Title: Sus scrofa RAB21 (Ras-related protein Rab-21)

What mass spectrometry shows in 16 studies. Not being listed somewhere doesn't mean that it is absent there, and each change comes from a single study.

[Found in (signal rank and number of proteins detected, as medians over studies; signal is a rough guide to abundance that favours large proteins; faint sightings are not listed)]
- pituitary gland — rank 560 of 6400 (1 study)
- lung — rank 650 of 6100 (1 study)
- lung — rank 360 of 920 (1 study)
- artery — rank 560 of 2100 (1 study)
- longissimus dorsi muscle — rank 960 of 5100 (1 study)
- skeletal muscle — rank 740 of 3000 (1 study)
- pancreas — rank 1300 of 6500 (2 studies, 980 to 1600)
- pancreatic ductal organoids — rank 1500 of 8300 (1 study)
- fermented sausage (Sus scrofa with Lactococcus lactis) — rank 920 of 1900 (1 study)
- peripheral blood mononuclear cells — rank 1200 of 2800 (1 study)
- granulosa cells — rank 1600 of 4300 (1 study)
- heart left ventricle — rank 1500 of 3500 (1 study)
- anterior pituitary cells — rank 2100 of 6400 (1 study)
- airway leukocytes — rank 1500 of 2400 (1 study)
- lung upper lobe — rank 2000 of 2900 (1 study)
- lung lower lobe — rank 2200 of 3200 (1 study)

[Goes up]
- 6 months vs 0 months old, large-body Lijiang pigs, in longissimus dorsi muscle of large-body Lijiang pigs: 2.3× (n=3)